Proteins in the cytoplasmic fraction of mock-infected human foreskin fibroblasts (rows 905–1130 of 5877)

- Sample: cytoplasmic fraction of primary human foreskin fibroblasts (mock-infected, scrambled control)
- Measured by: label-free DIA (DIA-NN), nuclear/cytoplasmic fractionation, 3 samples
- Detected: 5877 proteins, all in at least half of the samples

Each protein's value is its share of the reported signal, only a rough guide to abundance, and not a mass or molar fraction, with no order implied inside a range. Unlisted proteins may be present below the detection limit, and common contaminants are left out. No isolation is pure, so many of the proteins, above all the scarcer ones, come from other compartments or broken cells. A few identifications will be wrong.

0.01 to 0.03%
AP2-associated protein kinase 1 (AAK1) [Q2M2I8]: known location: cell membrane and membrane; ATP-binding cassette sub-family F member 1 (ABCF1) [Q8NE71]: known location: cytoplasm and nucleus; Cytosolic acyl coenzyme A thioester hydrolase (ACOT7) [O00154]: known location: cytoplasm and cytosol; Fatty acid CoA ligase Acsl3 (ACSL3) [O95573]: known location: mitochondrion and peroxisome; Actin, alpha skeletal muscle (ACTA1) [P68133]: known location: cytoplasm and cytoskeleton; Alpha-actinin-2 (ACTN2) [P35609]: known location: cytoplasm and myofibril; Adenosine kinase (ADK) [P55263]: known location: nucleus and cytoplasm; Aminoacyl tRNA synthase complex-interacting multifunctional protein 1 (AIMP1) [Q12904]: known location: nucleus and cytoplasm; AH receptor-interacting protein (AIP) [O00170]: known location: cytoplasm; GTP:AMP phosphotransferase AK3, mitochondrial (AK3) [Q9UIJ7]: known location: mitochondrion; AMP deaminase 2 (AMPD2) [Q01433]; AP-3 complex subunit sigma-1 (AP3S1) [Q92572]: known location: Golgi and cytoplasmic vesicle membrane.
ADP-ribosylation factor 6 (ARF6) [P62330]: known location: cytoplasm and cytosol; Rho guanine nucleotide exchange factor 2 (ARHGEF2) [Q92974]: known location: cytoplasm and cytoskeleton; Asparagine synthetase [glutamine-hydrolyzing] (ASNS) [P08243]; ATP synthase F(1) complex subunit gamma, mitochondrial (ATP5F1C) [P36542]: known location: mitochondrion; V-type proton ATPase catalytic subunit A (ATP6V1A) [P38606]: known location: cytoplasm and cytosol; BAG family molecular chaperone regulator 2 (BAG2) [O95816]; Transcription factor BTF3 (BTF3) [P20290]: known location: cytoplasm and nucleus; UPF0696 protein C11orf68 (C11orf68) [Q9H3H3]; Calcium/calmodulin-dependent protein kinase type II subunit delta (CAMK2D) [Q13557]: known location: cell membrane and sarcolemma; Macrophage-capping protein (CAPG) [P40121]: known location: nucleus and cytoplasm; Histone-arginine methyltransferase CARM1 (CARM1) [Q86X55]: known location: nucleus and cytoplasm; Cysteine--tRNA ligase, cytoplasmic (CARS1) [P49589]: known location: cytoplasm.
Calpastatin (CAST) [P20810]; CD59 glycoprotein (CD59) [P13987]: known location: cell membrane and secreted; CD99 antigen (CD99) [P14209]: known location: membrane; Cytoskeleton-associated protein 5 (CKAP5) [Q14008]: known location: cytoplasm and cytoskeleton; CAP-Gly domain-containing linker protein 1 (CLIP1) [P30622]: known location: cytoplasm and cytoskeleton; Protein canopy homolog 2 (CNPY2) [Q9Y2B0]: known location: endoplasmic reticulum; Collagen alpha-1(XII) chain (COL12A1) [Q99715]: known location: secreted and extracellular space; Collagen alpha-3(V) chain (COL5A3) [P25940]: known location: secreted and extracellular space; Cytochrome c oxidase subunit 7A2, mitochondrial (COX7A2) [P14406]: known location: mitochondrion; Copine-1 (CPNE1) [Q99829]: known location: nucleus and cytoplasm; Cysteine and glycine-rich protein 2 (CSRP2) [Q16527]: known location: nucleus; Catenin alpha-1 (CTNNA1) [P35221]: known location: cytoplasm and cytoskeleton.
Catenin alpha-2 (CTNNA2/CTNNA1) [P26232]: known location: cell membrane and cytoplasm; Lanosterol 14-alpha demethylase (CYP51A1) [Q16850]: known location: endoplasmic reticulum and microsome membrane; Drebrin-like protein (DBNL) [Q9UJU6]: known location: cytoplasm and cytoskeleton; Dynactin subunit 3 (DCTN3) [O75935]: known location: cytoplasm and cytoskeleton; Putative hydrolase DDAH2 (DDAH2) [O95865]: known location: cytoplasm and mitochondrion; Probable ATP-dependent RNA helicase DDX17 (DDX17) [Q92841]: known location: nucleus and nucleolus; Probable ATP-dependent RNA helicase DDX5 (DDX5) [P17844]: known location: nucleus and nucleolus; Probable ATP-dependent RNA helicase DDX6 (DDX6) [P26196]: known location: cytoplasm and p-body; Protein DEK (DEK) [P35659]: known location: nucleus; Derlin-1 (DERL1) [Q9BUN8]: known location: endoplasmic reticulum; ATP-dependent RNA helicase DHX15 (DHX15) [O43143]: known location: nucleus and nucleolus; DnaJ homolog subfamily A member 2 (DNAJA2) [O60884]: known location: membrane.
Dynamin-1-like protein (DNM1L) [O00429]: known location: cytoplasm and cytosol; Cytoplasmic dynein 1 intermediate chain 2 (DYNC1I2) [Q13409]: known location: cytoplasm and cytoskeleton; Endothelin-converting enzyme 1 (ECE1) [P42892]: known location: cell membrane; Enoyl-CoA delta isomerase 2 (ECI2) [O75521]: known location: mitochondrion and peroxisome; Endothelial differentiation-related factor 1 (EDF1) [O60869]: known location: cytoplasm and nucleus; Early endosome antigen 1 (EEA1) [Q15075]: known location: cytoplasm and early endosome membrane; EH domain-containing protein 4 (EHD4) [Q9H223]: known location: early endosome membrane and recycling endosome membrane; Eukaryotic translation initiation factor 1b (EIF1B/EIF1) [O60739]; Eukaryotic translation initiation factor 2 subunit 2 (EIF2S2) [P20042]: known location: cytoplasm and cytosol; Eukaryotic translation initiation factor 3 subunit H (EIF3H) [O15372]: known location: cytoplasm; Eukaryotic translation initiation factor 3 subunit I (EIF3I) [Q13347]: known location: cytoplasm; Eukaryotic translation initiation factor 3 subunit J (EIF3J) [O75822]: known location: cytoplasm.
Eukaryotic translation initiation factor 3 subunit K (EIF3K) [Q9UBQ5]: known location: nucleus and cytoplasm; Eukaryotic initiation factor 4A-II (EIF4A2) [Q14240]; Eukaryotic translation initiation factor 4 gamma 2 (EIF4G2) [P78344]; Eukaryotic translation initiation factor 5B (EIF5B) [O60841]: known location: cytoplasm; Elongin-B (ELOB) [Q15370]: known location: nucleus; Very long chain fatty acid elongase 1 (ELOVL1) [Q9BW60]: known location: endoplasmic reticulum; ER membrane protein complex subunit 1 (EMC1) [Q8N766]: known location: endoplasmic reticulum; Endoglin (ENG) [P17813]: known location: cell membrane; Band 4.1-like protein 2 (EPB41L2) [O43491]: known location: cytoplasm and cytoskeleton; Epoxide hydrolase 1 (EPHX1) [P07099]: known location: microsome membrane and endoplasmic reticulum; Extended synaptotagmin-2 (ESYT2) [A0FGR8]: known location: cell membrane and endoplasmic reticulum; Electron transfer flavoprotein subunit alpha, mitochondrial (ETFA) [P13804]: known location: mitochondrion.
Fatty acid-binding protein 5 (FABP5) [Q01469]: known location: cytoplasm and nucleus; Prolyl endopeptidase FAP (FAP) [Q12884]: known location: cell surface and cell membrane; Phenylalanine--tRNA ligase alpha subunit (FARSA) [Q9Y285]: known location: cytoplasm; FH1/FH2 domain-containing protein 1 (FHOD1) [Q9Y613]: known location: cytoplasm and cytoskeleton; Peptidyl-prolyl cis-trans isomerase FKBP4 (FKBP4) [Q02790]: known location: cytoplasm and cytosol; Fibronectin (FN1) [P02751]: known location: secreted and extracellular space; FYVE and coiled-coil domain-containing protein 1 (FYCO1) [Q9BQS8]: known location: cytoplasmic vesicle and autophagosome; Lysosomal alpha-glucosidase (GAA) [P10253]: known location: lysosome; Galactokinase (GALK1) [P51570]; Beta-galactosidase (GLB1) [P16278]: known location: lysosome and cytoplasm; Golgi-associated plant pathogenesis-related protein 1 (GLIPR2) [Q9H4G4]: known location: Golgi; Glyoxalase domain-containing protein 4 (GLOD4) [Q9HC38]: known location: mitochondrion.
Mannose-1-phosphate guanylyltransferase regulatory subunit alpha (GMPPA) [Q96IJ6]: known location: cytoplasm; Glutathione synthetase (GSS) [P48637]; Glutathione S-transferase kappa 1 (GSTK1) [Q9Y2Q3]: known location: peroxisome; Glutathione S-transferase Mu 1 (GSTM1/GSTM2/GSTM4) [P09488]: known location: cytoplasm; Hydroxyacyl-coenzyme A dehydrogenase, mitochondrial (HADH) [Q16836]: known location: mitochondrion; Probable E3 ubiquitin-protein ligase HERC4 (HERC4) [Q5GLZ8]: known location: cytoplasm and cytosol; Beta-hexosaminidase subunit alpha (HEXA) [P06865]: known location: lysosome; High mobility group protein B2 (HMGB2) [P26583]: known location: nucleus and chromosome; 3-hydroxyacyl-CoA dehydrogenase type-2 (HSD17B10) [Q99714]: known location: mitochondrion; E3 ubiquitin-protein ligase HUWE1 (HUWE1) [Q7Z6Z7]: known location: cytoplasm and nucleus; Isoamyl acetate-hydrolyzing esterase 1 homolog (IAH1) [Q2TAA2]; Isocitrate dehydrogenase [NADP], mitochondrial (IDH2) [P48735]: known location: mitochondrion.
Isopentenyl-diphosphate Delta-isomerase 1 (IDI1) [Q13907]: known location: peroxisome; Interferon-induced transmembrane protein 3 (IFITM3/IFITM2) [Q01628]: known location: cell membrane and late endosome membrane; Inhibitor of nuclear factor kappa-B kinase-interacting protein (IKBIP) [Q70UQ0]: known location: endoplasmic reticulum; IST1 homolog (IST1) [P53990]: known location: cytoplasmic vesicle and cytoplasm; Inositol-3-phosphate synthase 1 (ISYNA1) [Q9NPH2]: known location: cytoplasm; Integrin alpha-2 (ITGA2) [P17301]: known location: membrane; Isovaleryl-CoA dehydrogenase, mitochondrial (IVD) [P26440]: known location: mitochondrion; Importin subunit alpha-4 (KPNA3/KPNA4) [O00505]: known location: cytoplasm and nucleus; Kinectin (KTN1) [Q86UP2]: known location: endoplasmic reticulum; Ragulator complex protein LAMTOR1 (LAMTOR1) [Q6IAA8]: known location: lysosome and late endosome membrane; La-related protein 1 (LARP1) [Q6PKG0]: known location: cytoplasm and cytoplasmic granule; LIM and senescent cell antigen-like-containing domain protein 1 (LIMS1) [P48059]: known location: cell junction and focal adhesion.
LIM domain only protein 7 (LMO7) [Q8WWI1]; Leucine-rich repeat-containing protein 47 (LRRC47) [Q8N1G4]; Lanosterol synthase (LSS) [P48449]: known location: endoplasmic reticulum; Leukotriene A-4 hydrolase (LTA4H) [P09960]: known location: cytoplasm; Acyl-protein thioesterase 1 (LYPLA1) [O75608]: known location: cytoplasm and cell membrane; Core histone macro-H2A.1 (MACROH2A1) [O75367]: known location: nucleus and chromosome; Mannosyl-oligosaccharide glucosidase (MOGS) [Q13724]: known location: endoplasmic reticulum; Small ribosomal subunit protein uS5m (MRPS5) [P82675]: known location: mitochondrion; Mitochondrial carrier homolog 2 (MTCH2) [Q9Y6C9]: known location: mitochondrion; Monofunctional C1-tetrahydrofolate synthase, mitochondrial (MTHFD1L) [Q6UB35]: known location: mitochondrion; Phosphatidylinositol-3,5-bisphosphate 3-phosphatase MTMR6 (MTMR6) [Q9Y217]: known location: cytoplasm and endoplasmic reticulum; Myosin-10 (MYH10) [P35580]: known location: cell projection and lamellipodium.
Myosin light chain 3 (MYL3) [P08590]; NAD(P)H-hydrate epimerase (NAXE) [Q8NCW5]: known location: mitochondrion and secreted; NADH dehydrogenase [ubiquinone] 1 alpha subcomplex subunit 11 (NDUFA11) [Q86Y39]: known location: mitochondrion; NADH dehydrogenase [ubiquinone] 1 beta subcomplex subunit 4 (NDUFB4) [O95168]: known location: mitochondrion; NADH-ubiquinone oxidoreductase 75 kDa subunit, mitochondrial (NDUFS1) [P28331]: known location: mitochondrion; Serine/threonine-protein kinase Nek7 (NEK7) [Q8TDX7]: known location: nucleus and cytoplasm; Glycylpeptide N-tetradecanoyltransferase 1 (NMT1) [P30419]: known location: cytoplasm and cytosol; BOS complex subunit NOMO1 (NOMO1) [Q15155]: known location: endoplasmic reticulum; NSFL1 cofactor p47 (NSFL1C) [Q9UNZ2]: known location: nucleus and Golgi; Nucleobindin-1 (NUCB1) [Q02818]: known location: Golgi and cytoplasm; ADP-sugar pyrophosphatase (NUDT5) [Q9UKK9]: known location: nucleus; 2-oxoglutarate dehydrogenase complex component E1 (OGDH) [Q02218]: known location: mitochondrion and nucleus.
Dynamin-like GTPase OPA1, mitochondrial (OPA1) [O60313]: known location: mitochondrion; Prolyl 3-hydroxylase 3 (P3H3) [Q8IVL6]: known location: endoplasmic reticulum; Platelet-activating factor acetylhydrolase IB subunit alpha1 (PAFAH1B3) [Q15102]: known location: cytoplasm; Serine/threonine-protein kinase PAK 2 (PAK2) [Q13177]: known location: cytoplasm and nucleus; Poly [ADP-ribose] polymerase 1 (PARP1) [P09874]: known location: chromosome and nucleus; Phosphoenolpyruvate carboxykinase [GTP], mitochondrial (PCK2) [Q16822]: known location: mitochondrion; Proliferating cell nuclear antigen (PCNA) [P12004]: known location: nucleus; Procollagen C-endopeptidase enhancer 1 (PCOLCE) [Q15113]: known location: secreted; Choline-phosphate cytidylyltransferase A (PCYT1A) [P49585]: known location: cytoplasm and cytosol; 28 kDa heat- and acid-stable phosphoprotein (PDAP1) [Q13442]; Programmed cell death protein 10 (PDCD10) [Q9BUL8]: known location: cytoplasm and Golgi; Pyridoxal kinase (PDXK) [O00764]: known location: cytoplasm and cytosol.
Astrocytic phosphoprotein PEA-15 (PEA15) [Q15121]: known location: cytoplasm; ATP-dependent 6-phosphofructokinase, liver type (PFKL) [P17858]: known location: cytoplasm; Phosphopentomutase (PGM2) [Q96G03]: known location: cytoplasm and cytosol; Phosphoacetylglucosamine mutase (PGM3) [O95394]; Glycerol-3-phosphate phosphatase (PGP) [A6NDG6]; Phosphatidylinositol-binding clathrin assembly protein (PICALM) [Q13492]: known location: cell membrane and membrane; Peptidyl-prolyl cis-trans isomerase NIMA-interacting 1 (PIN1) [Q13526]: known location: nucleus and cytoplasm; Phosphatidylinositol 5-phosphate 4-kinase type-2 alpha (PIP4K2A) [P48426]: known location: cell membrane and nucleus; 5'-3' exonuclease PLD3 (PLD3) [Q8IV08]: known location: endoplasmic reticulum and lysosome; Serine/threonine-protein phosphatase PP1-alpha catalytic subunit (PPP1CA) [P62136]: known location: cytoplasm and nucleus; Serine/threonine-protein phosphatase 2A 55 kDa regulatory subunit B alpha isoform (PPP2R2A) [P63151]; Lysosomal Pro-X carboxypeptidase (PRCP) [P42785]: known location: lysosome.
5'-AMP-activated protein kinase catalytic subunit alpha-1 (PRKAA1) [Q13131]: known location: cytoplasm and nucleus; Proteasome subunit beta type-7 (PSMB7) [Q99436]: known location: cytoplasm and nucleus; 26S proteasome non-ATPase regulatory subunit 1 (PSMD1) [Q99460]; 26S proteasome non-ATPase regulatory subunit 12 (PSMD12) [O00232]; 26S proteasome non-ATPase regulatory subunit 13 (PSMD13) [Q9UNM6]; 26S proteasome non-ATPase regulatory subunit 7 (PSMD7) [P51665]; 26S proteasome non-ATPase regulatory subunit 8 (PSMD8) [P48556]; Prostacyclin synthase (PTGIS) [Q16647]: known location: endoplasmic reticulum; Serine/threonine-protein phosphatase 2A activator (PTPA) [Q15257]: known location: cytoplasm and nucleus; Peroxisomal membrane protein 4 (PXMP4) [Q9Y6I8]: known location: peroxisome; Ras-related protein Rab-18 (RAB18) [Q9NP72]: known location: endoplasmic reticulum and Golgi; Ras-related protein Rab-1A (RAB1A) [P62820]: known location: Golgi and endoplasmic reticulum.
Ras-related protein Rab-1B (RAB1B) [Q9H0U4]: known location: cytoplasm and membrane; Ras-related protein Rab-21 (RAB21) [Q9UL25]: known location: endoplasmic reticulum and Golgi; Ras-related protein Rab-3A (RAB3A) [P20336]: known location: cytoplasm and cytosol; Ras-related protein Rab-3B (RAB3B) [P20337]: known location: cell membrane and Golgi; Rab3 GTPase-activating protein catalytic subunit (RAB3GAP1) [Q15042]: known location: cytoplasm and endoplasmic reticulum; Ras-related protein Rab-5B (RAB5B) [P61020]: known location: cell membrane and early endosome membrane; Ran GTPase-activating protein 1 (RANGAP1) [P46060]: known location: cytoplasm and nucleus; Transcription factor p65 (RELA) [Q04206]: known location: nucleus and cytoplasm; Rho-related GTP-binding protein RhoG (RHOG) [P84095]: known location: cell membrane; RNA-binding protein RO60 (RO60) [P10155]: known location: cytoplasm; Ribonuclease P protein subunit p38 (RPP38) [P78345]: known location: nucleus and nucleolus; Small ribosomal subunit protein uS14 (RPS29) [P62273]: known location: cytoplasm and cytosol.
RNA transcription, translation and transport factor protein (RTRAF) [Q9Y224]: known location: nucleus and cytoplasm; RuvB-like 2 (RUVBL2) [Q9Y230]: known location: nucleus and nucleoplasm; Phosphatidylinositol-3-phosphatase SAC1 (SACM1L) [Q9NTJ5]: known location: endoplasmic reticulum and Golgi; Saccharopine dehydrogenase-like oxidoreductase (SCCPDH) [Q8NBX0]; Secernin-1 (SCRN1) [Q12765]: known location: cytoplasm; Succinate dehydrogenase [ubiquinone] iron-sulfur subunit, mitochondrial (SDHB) [P21912]: known location: mitochondrion; Protein transport protein Sec24C (SEC24C) [P53992]: known location: cytoplasmic vesicle and copii-coated vesicle membrane; Protein transport protein Sec24D (SEC24D) [O94855]: known location: cytoplasmic vesicle and copii-coated vesicle membrane; Methanethiol oxidase (SELENBP1) [Q13228]: known location: nucleus and cytoplasm; Sigma non-opioid intracellular receptor 1 (SIGMAR1) [Q99720]: known location: nucleus and cytoplasmic vesicle; SLAIN motif-containing protein 2 (SLAIN2) [Q9P270]: known location: cytoplasm and cytoskeleton; Monocarboxylate transporter 4 (SLC16A3) [O15427]: known location: cell membrane and basolateral cell membrane.
Tricarboxylate transport protein, mitochondrial (SLC25A1) [P53007]: known location: mitochondrion; SWI/SNF-related matrix-associated actin-dependent regulator of chromatin subfamily A member 2 (SMARCA2) [P51531]: known location: nucleus; Small nuclear ribonucleoprotein Sm D1 (SNRPD1) [P62314]: known location: cytoplasm and cytosol; Sorting nexin-1 (SNX1) [Q13596]: known location: endosome membrane and Golgi; Spectrin alpha chain, non-erythrocytic 1 (SPTAN1) [Q13813]: known location: cytoplasm and cytoskeleton; Signal recognition particle 14 kDa protein (SRP14) [P37108]: known location: cytoplasm; Translocon-associated protein subunit gamma (SSR3) [Q9UNL2]: known location: endoplasmic reticulum; Stimulator of interferon genes protein (STING1) [Q86WV6]: known location: endoplasmic reticulum and cytoplasm; Syntaxin-7 (STX7) [O15400]: known location: early endosome membrane; Succinate--CoA ligase [ADP-forming] subunit beta, mitochondrial (SUCLA2) [Q9P2R7]: known location: mitochondrion; TBC1 domain family member 9B (TBC1D9B) [Q66K14]: known location: membrane; Transforming growth factor beta-1-induced transcript 1 protein (TGFB1I1) [O43294]: known location: cell junction and focal adhesion.
Transmembrane 9 superfamily member 2 (TM9SF2) [Q99805]: known location: endosome membrane and Golgi; Transmembrane protein 119 (TMEM119) [Q4V9L6]: known location: cell membrane and cytoplasm; Quinone oxidoreductase PIG3 (TP53I3) [Q53FA7]; Tripeptidyl-peptidase 1 (TPP1) [O14773]: known location: lysosome and melanosome; TRIO and F-actin-binding protein (TRIOBP) [Q9H2D6]: known location: nucleus and cytoplasm; Translin (TSN) [Q15631]: known location: cytoplasm and nucleus; Twinfilin-2 (TWF2) [Q6IBS0]: known location: cytoplasm and cytoskeleton; Splicing factor U2AF 65 kDa subunit (U2AF2) [P26368]: known location: nucleus; UDP-N-acetylhexosamine pyrophosphorylase (UAP1) [Q16222]: known location: cytoplasm and cytosol; SUMO-conjugating enzyme UBC9 (UBE2I) [P63279]: known location: nucleus and cytoplasm; Ubiquitin-conjugating enzyme E2 K (UBE2K) [P61086]: known location: cytoplasm; Ubiquitin-conjugating enzyme E2 variant 2 (UBE2V2) [Q15819].
UBX domain-containing protein 1 (UBXN1) [Q04323]: known location: cytoplasm; Ubiquitin-fold modifier-conjugating enzyme 1 (UFC1) [Q9Y3C8]; Ubiquitin recognition factor in ER-associated degradation protein 1 (UFD1) [Q92890]: known location: nucleus and cytoplasm; Cytochrome b-c1 complex subunit Rieske, mitochondrial (UQCRFS1) [P47985]: known location: mitochondrion; Vesicle-associated membrane protein 3 (VAMP3) [Q15836]: known location: early endosome membrane and recycling endosome membrane; Vacuolar protein sorting-associated protein 16 homolog (VPS16) [Q9H269]: known location: late endosome membrane and lysosome; Vacuolar protein sorting-associated protein 18 homolog (VPS18) [Q9P253]: known location: late endosome membrane and lysosome; Methylosome protein WDR77 (WDR77) [Q9BQA1]: known location: nucleus and cytoplasm; Transcriptional coactivator YAP1 (YAP1) [P46937]: known location: cytoplasm and nucleus; Protein YIF1A (YIF1A) [O95070]: known location: endoplasmic reticulum and Golgi.